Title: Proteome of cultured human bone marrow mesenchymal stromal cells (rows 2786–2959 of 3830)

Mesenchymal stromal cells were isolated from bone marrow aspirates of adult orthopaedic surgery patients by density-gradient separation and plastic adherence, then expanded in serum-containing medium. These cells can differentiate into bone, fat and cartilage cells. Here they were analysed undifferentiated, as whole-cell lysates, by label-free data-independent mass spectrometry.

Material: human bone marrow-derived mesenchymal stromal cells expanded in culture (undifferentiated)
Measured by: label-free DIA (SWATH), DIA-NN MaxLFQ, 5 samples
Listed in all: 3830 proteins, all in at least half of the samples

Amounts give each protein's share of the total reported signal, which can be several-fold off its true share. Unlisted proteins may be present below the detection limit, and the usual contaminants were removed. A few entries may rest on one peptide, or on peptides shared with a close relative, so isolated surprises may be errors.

Copper chaperone for superoxide dismutase (CCS) [O14618]: 25 ppm; GDP-fucose protein O-fucosyltransferase 4 (FUT11) [Q495W5]: 25 ppm; Small ribosomal subunit protein bS21m (MRPS21) [P82921]: 24 ppm; Netrin receptor UNC5B (UNC5B) [Q8IZJ1]: 24 ppm; DNA-directed RNA polymerase II subunit RPB2 (POLR2B) [P30876]: 24 ppm; Paired amphipathic helix protein Sin3a (SIN3A) [Q96ST3]: 24 ppm, found in 3 of 5; Peroxidasin homolog (PXDN) [Q92626]: 24 ppm; E3 ubiquitin-protein ligase MYCBP2 (MYCBP2) [O75592]: 24 ppm.
Alpha-mannosidase 2 (MAN2A1) [Q16706]: 24 ppm; Importin subunit alpha-5 (KPNA1) [P52294]: 24 ppm; VPS35 endosomal protein-sorting factor-like (VPS35L) [Q7Z3J2]: 24 ppm; Thyroid receptor-interacting protein 6 (TRIP6) [Q15654]: 24 ppm; Stromal membrane-associated protein 2 (SMAP2) [Q8WU79]: 24 ppm; U4/U6 small nuclear ribonucleoprotein Prp3 (PRPF3) [O43395]: 24 ppm; H(+)/Cl(-) exchange transporter 7 (CLCN7) [P51798]: 24 ppm, found in 3 of 5; Carbohydrate sulfotransferase 14 (CHST14) [Q8NCH0]: 24 ppm.
Glycosyltransferase 8 domain-containing protein 2 (GLT8D2) [Q9H1C3]: 24 ppm, found in 4 of 5; BLOC-1-related complex subunit 5 (BORCS5) [Q969J3]: 24 ppm; Ubiquitin carboxyl-terminal hydrolase 47 (USP47) [Q96K76]: 24 ppm; ATP-binding cassette sub-family C member 4 (ABCC4) [O15439]: 24 ppm; Purine nucleoside phosphorylase LACC1 (LACC1) [Q8IV20]: 24 ppm, found in 3 of 5; Transmembrane protein 35B (TMEM35B) [Q8NCS4]: 24 ppm, found in 4 of 5; Translational activator of cytochrome c oxidase 1 (TACO1) [Q9BSH4]: 24 ppm; SH2 domain-containing protein 4A (SH2D4A) [Q9H788]: 24 ppm.
U3 small nucleolar ribonucleoprotein protein IMP3 (IMP3) [Q9NV31]: 24 ppm; Echinoderm microtubule-associated protein-like 3 (EML3) [Q32P44]: 24 ppm; ATP-dependent (S)-NAD(P)H-hydrate dehydratase (NAXD) [Q8IW45]: 24 ppm, found in 4 of 5; F-actin-uncapping protein LRRC16A (CARMIL1) [Q5VZK9]: 24 ppm, found in 3 of 5; Alanine--tRNA ligase, mitochondrial (AARS2) [Q5JTZ9]: 24 ppm; Serine/threonine-protein kinase 38 (STK38) [Q15208]: 24 ppm; m-AAA protease-interacting protein 1, mitochondrial (MAIP1) [Q8WWC4]: 24 ppm; Methylosome subunit pICln (CLNS1A) [P54105]: 24 ppm.
Alpha-1,2-mannosyltransferase ALG9 (ALG9) [Q9H6U8]: 24 ppm; Sulfotransferase 1A1 (SULT1A1) [P50225]: 24 ppm, found in 3 of 5; Aminoacylase-1 (ACY1) [Q03154]: 24 ppm, found in 4 of 5; Liver carboxylesterase 1 (CES1) [P23141]: 24 ppm, found in 4 of 5; DnaJ homolog subfamily C member 25 (DNAJC25) [Q9H1X3]: 24 ppm, found in 4 of 5; Choline/ethanolaminephosphotransferase 1 (CEPT1) [Q9Y6K0]: 24 ppm, found in 4 of 5; SWI/SNF complex subunit SMARCC2 (SMARCC2) [Q8TAQ2]: 24 ppm; Short-chain dehydrogenase/reductase 3 (DHRS3) [O75911]: 24 ppm, found in 4 of 5.
17-beta-hydroxysteroid dehydrogenase type 6 (HSD17B6) [O14756]: 24 ppm; Proline-rich AKT1 substrate 1 (AKT1S1) [Q96B36]: 24 ppm, found in 4 of 5; Queuine tRNA-ribosyltransferase catalytic subunit 1 (QTRT1) [Q9BXR0]: 24 ppm; Arpin (ARPIN) [Q7Z6K5]: 24 ppm; Shiftless antiviral inhibitor of ribosomal frameshifting protein (SHFL) [Q9NUL5]: 24 ppm, found in 4 of 5; Glutathione S-transferase Mu 2 (GSTM2) [P28161]: 24 ppm, found in 4 of 5; Synapse-associated protein 1 (SYAP1) [Q96A49]: 24 ppm; Nuclear cap-binding protein subunit 2 (NCBP2) [P52298]: 24 ppm.
Uncharacterized protein C11orf98 (C11orf98) [E9PRG8]: 24 ppm, found in 4 of 5; ATP-dependent RNA helicase DDX54 (DDX54) [Q8TDD1]: 24 ppm, found in 4 of 5; Contactin-associated protein 1 (CNTNAP1) [P78357]: 24 ppm, found in 3 of 5; Acyl-CoA synthetase short-chain family member 3, mitochondrial (ACSS3) [Q9H6R3]: 24 ppm, found in 4 of 5; ADP-ribose glycohydrolase MACROD1 (MACROD1) [Q9BQ69]: 24 ppm; Double-strand-break repair protein rad21 homolog (RAD21) [O60216]: 24 ppm; Hepatoma-derived growth factor-related protein 2 (HDGFL2) [Q7Z4V5]: 24 ppm; Protoporphyrinogen oxidase (PPOX) [P50336]: 24 ppm.
Serine palmitoyltransferase 2 (SPTLC2) [O15270]: 24 ppm, found in 4 of 5; Protein RCC2 (RCC2) [Q9P258]: 24 ppm; V-type proton ATPase subunit D (ATP6V1D) [Q9Y5K8]: 24 ppm; Solute carrier family 12 member 2 (SLC12A2) [P55011]: 24 ppm; Phosphoribosyl pyrophosphate synthase-associated protein 1 (PRPSAP1) [Q14558]: 23 ppm; Beta-1,3-glucosyltransferase (B3GLCT) [Q6Y288]: 23 ppm; Thrombospondin type-1 domain-containing protein 4 (THSD4) [Q6ZMP0]: 23 ppm, found in 3 of 5; Membrane cofactor protein (CD46) [P15529]: 23 ppm, found in 4 of 5.
Dephospho-CoA kinase domain-containing protein (DCAKD) [Q8WVC6]: 23 ppm; TOM1-like protein 2 (TOM1L2) [Q6ZVM7]: 23 ppm; Nuclear pore complex protein Nup214 (NUP214) [P35658]: 23 ppm; A disintegrin and metalloproteinase with thrombospondin motifs 1 (ADAMTS1) [Q9UHI8]: 23 ppm; THO complex subunit 1 (THOC1) [Q96FV9]: 23 ppm, found in 4 of 5; Coiled-coil domain-containing protein 127 (CCDC127) [Q96BQ5]: 23 ppm; FERM domain-containing protein 8 (FRMD8) [Q9BZ67]: 23 ppm; N-terminal kinase-like protein (SCYL1) [Q96KG9]: 23 ppm.
ADP-ribosylation factor-like protein 6-interacting protein 6 (ARL6IP6) [Q8N6S5]: 23 ppm; Mitochondrial intermediate peptidase (MIPEP) [Q99797]: 23 ppm; Spermatogenesis-associated protein 20 (SPATA20) [Q8TB22]: 23 ppm; Receptor expression-enhancing protein 3 (REEP3) [Q6NUK4]: 23 ppm; Xaa-Pro aminopeptidase 2 (XPNPEP2) [O43895]: 23 ppm, found in 4 of 5; Thiol S-methyltransferase TMT1A (TMT1A) [Q9H8H3]: 23 ppm; Trafficking protein particle complex subunit 4 (TRAPPC4) [Q9Y296]: 23 ppm, found in 4 of 5; Guanylate-binding protein 2 (GBP2) [P32456]: 23 ppm.
Thioredoxin reductase-like selenoprotein T (SELENOT) [P62341]: 23 ppm, found in 4 of 5; Serine/arginine-rich splicing factor 11 (SRSF11) [Q05519]: 23 ppm; Serine/arginine-rich splicing factor 4 (SRSF4) [Q08170]: 23 ppm; Pleckstrin homology domain-containing family F member 1 (PLEKHF1) [Q96S99]: 23 ppm; Rab-like protein 6 (RABL6) [Q3YEC7]: 23 ppm, found in 4 of 5; Golgi SNAP receptor complex member 2 (GOSR2) [O14653]: 23 ppm; Unconventional myosin-VIIb (MYO7B) [Q6PIF6]: 23 ppm; Methylmalonic aciduria type A protein, mitochondrial (MMAA) [Q8IVH4]: 23 ppm.
Methylglutaconyl-CoA hydratase, mitochondrial (AUH) [Q13825]: 23 ppm, found in 4 of 5; Transmembrane protein 126A (TMEM126A) [Q9H061]: 23 ppm; Na(+)/H(+) exchange regulatory cofactor NHE-RF2 (NHERF2) [Q15599]: 23 ppm; UDP-N-acetylglucosamine--dolichyl-phosphate N-acetylglucosaminephosphotransferase (DPAGT1) [Q9H3H5]: 23 ppm; Serine/threonine-protein phosphatase 2A 56 kDa regulatory subunit gamma isoform (PPP2R5C) [Q13362]: 23 ppm, found in 4 of 5; Translation initiation factor IF-2, mitochondrial (MTIF2) [P46199]: 23 ppm, found in 4 of 5; Calcium-binding protein 39 (CAB39) [Q9Y376]: 23 ppm, found in 4 of 5; Immunoglobulin superfamily member 22 (IGSF22) [Q8N9C0]: 22 ppm, found in 4 of 5.
Tetranectin (CLEC3B) [P05452]: 22 ppm; Ran-binding protein 6 (RANBP6) [O60518]: 22 ppm, found in 3 of 5; Exocyst complex component 8 (EXOC8) [Q8IYI6]: 22 ppm; Sushi domain-containing protein 5 (SUSD5) [O60279]: 22 ppm, found in 4 of 5; Pyrroline-5-carboxylate reductase 3 (PYCR3) [Q53H96]: 22 ppm; Tight junction protein 2 (TJP2) [Q9UDY2]: 22 ppm; Arf-GAP with coiled-coil, ANK repeat and PH domain-containing protein 2 (ACAP2) [Q15057]: 22 ppm; Mitochondrial dicarboxylate carrier (SLC25A10) [Q9UBX3]: 22 ppm.
ADAMTS-like protein 1 (ADAMTSL1) [Q8N6G6]: 22 ppm, found in 3 of 5; FHF complex subunit HOOK interacting protein 2A (FHIP2A) [Q5W0V3]: 22 ppm; Protein FAM234A (FAM234A) [Q9H0X4]: 22 ppm; Cytoglobin (CYGB) [Q8WWM9]: 22 ppm, found in 4 of 5; E3 ubiquitin-protein ligase ARIH1 (ARIH1) [Q9Y4X5]: 22 ppm; T-cell immunomodulatory protein (ITFG1) [Q8TB96]: 22 ppm, found in 4 of 5; Zinc transporter ZIP13 (SLC39A13) [Q96H72]: 22 ppm, found in 4 of 5; Propionyl-CoA carboxylase alpha chain, mitochondrial (PCCA) [P05165]: 22 ppm.
Transient receptor potential cation channel subfamily M member 4 (TRPM4) [Q8TD43]: 22 ppm, found in 4 of 5; E3 ubiquitin-protein ligase TRIM4 (TRIM4) [Q9C037]: 22 ppm; Lysosomal phospholipase A and acyltransferase (PLA2G15) [Q8NCC3]: 22 ppm; Transforming acidic coiled-coil-containing protein 1 (TACC1) [O75410]: 22 ppm; Mitochondrial fission factor (MFF) [Q9GZY8]: 22 ppm; WASH complex subunit 3 (WASHC3) [Q9Y3C0]: 22 ppm; Nucleoredoxin (NXN) [Q6DKJ4]: 22 ppm; 5'-nucleotidase domain-containing protein 3 (NT5DC3) [Q86UY8]: 22 ppm, found in 4 of 5.
Laminin subunit beta-1 (LAMB1) [P07942]: 22 ppm; Activin receptor type-1 (ACVR1) [Q04771]: 22 ppm; Selenoprotein S (SELENOS) [Q9BQE4]: 22 ppm; SH3 domain-containing kinase-binding protein 1 (SH3KBP1) [Q96B97]: 22 ppm, found in 4 of 5; Ferroptosis suppressor protein 1 (AIFM2) [Q9BRQ8]: 22 ppm; pre-rRNA 2'-O-ribose RNA methyltransferase FTSJ3 (FTSJ3) [Q8IY81]: 22 ppm; Nuclear factor NF-kappa-B p105 subunit (NFKB1) [P19838]: 22 ppm; THO complex subunit 3 (THOC3) [Q96J01]: 22 ppm, found in 4 of 5.
Ubiquitin carboxyl-terminal hydrolase 10 (USP10) [Q14694]: 22 ppm, found in 4 of 5; Phosphatidylinositol transfer protein beta isoform (PITPNB) [P48739]: 22 ppm; Probable phospholipid-transporting ATPase IIA (ATP9A) [O75110]: 22 ppm; Myotubularin-related protein 9 (MTMR9) [Q96QG7]: 22 ppm; Immunoglobulin-binding protein 1 (IGBP1) [P78318]: 22 ppm; Tropomodulin-2 (TMOD2) [Q9NZR1]: 22 ppm, found in 4 of 5; Receptor-type tyrosine-protein phosphatase mu (PTPRM) [P28827]: 22 ppm; Solute carrier family 41 member 3 (SLC41A3) [Q96GZ6]: 22 ppm, found in 4 of 5.
Ubiquitin-conjugating enzyme E2 G2 (UBE2G2) [P60604]: 22 ppm; Sialin (SLC17A5) [Q9NRA2]: 22 ppm; Lipid droplet-regulating VLDL assembly factor AUP1 (AUP1) [Q9Y679]: 22 ppm; Chromatin target of PRMT1 protein (CHTOP) [Q9Y3Y2]: 22 ppm; Probable bifunctional dTTP/UTP pyrophosphatase/methyltransferase protein (ASMTL) [O95671]: 22 ppm, found in 4 of 5; Bcl2-associated agonist of cell death (BAD) [Q92934]: 21 ppm, found in 4 of 5; Protein MON2 homolog (MON2) [Q7Z3U7]: 21 ppm; Syntenin-1 (SDCBP) [O00560]: 21 ppm.
Nucleolar complex protein 3 homolog (NOC3L) [Q8WTT2]: 21 ppm, found in 4 of 5; E3 ubiquitin-protein ligase makorin-2 (MKRN2) [Q9H000]: 21 ppm; CD82 antigen (CD82) [P27701]: 21 ppm; Activating signal cointegrator 1 complex subunit 3 (ASCC3) [Q8N3C0]: 21 ppm, found in 4 of 5; RWD domain-containing protein 4 (RWDD4) [Q6NW29]: 21 ppm, found in 4 of 5; WD repeat-containing protein 36 (WDR36) [Q8NI36]: 21 ppm; Leucine--tRNA ligase, mitochondrial (LARS2) [Q15031]: 21 ppm; Ubiquinol-cytochrome c reductase complex assembly factor 1 (UQCC1) [Q9NVA1]: 21 ppm.
GTPase-activating protein and VPS9 domain-containing protein 1 (GAPVD1) [Q14C86]: 21 ppm; Ras-related protein Rab-3B (RAB3B) [P20337]: 21 ppm; Monoglyceride lipase (MGLL) [Q99685]: 21 ppm, found in 4 of 5; Ras and Rab interactor 1 (RIN1) [Q13671]: 21 ppm, found in 4 of 5; Rho guanine nucleotide exchange factor 10 (ARHGEF10) [O15013]: 21 ppm, found in 4 of 5; NADH dehydrogenase [ubiquinone] 1 alpha subcomplex subunit 7 (NDUFA7) [O95182]: 21 ppm, found in 4 of 5; Pre-rRNA-processing protein TSR1 homolog (TSR1) [Q2NL82]: 21 ppm, found in 4 of 5; ABC-type organic anion transporter ABCA8 (ABCA8) [O94911]: 21 ppm, found in 4 of 5.
Serpin B8 (SERPINB8) [P50452]: 21 ppm; Tetraspanin-9 (TSPAN9) [O75954]: 21 ppm; Rho GTPase-activating protein 35 (ARHGAP35) [Q9NRY4]: 21 ppm; Patatin-like phospholipase domain-containing protein 4 (PNPLA4) [P41247]: 21 ppm; Fibronectin type-III domain-containing protein 3A (FNDC3A) [Q9Y2H6]: 21 ppm; Spermine synthase (SMS) [P52788]: 21 ppm, found in 4 of 5; DNA mismatch repair protein Msh2 (MSH2) [P43246]: 21 ppm; Cleavage stimulation factor subunit 3 (CSTF3) [Q12996]: 21 ppm, found in 4 of 5.
Ankyrin-3 (ANK3) [Q12955]: 21 ppm, found in 3 of 5; CBP80/20-dependent translation initiation factor (CTIF) [O43310]: 21 ppm; Protein spinster homolog 1 (SPNS1) [Q9H2V7]: 21 ppm; ATP-dependent zinc metalloprotease YME1L1 (YME1L1) [Q96TA2]: 21 ppm; RAD50-interacting protein 1 (RINT1) [Q6NUQ1]: 21 ppm, found in 4 of 5; Protein disulfide isomerase CRELD2 (CRELD2) [Q6UXH1]: 21 ppm.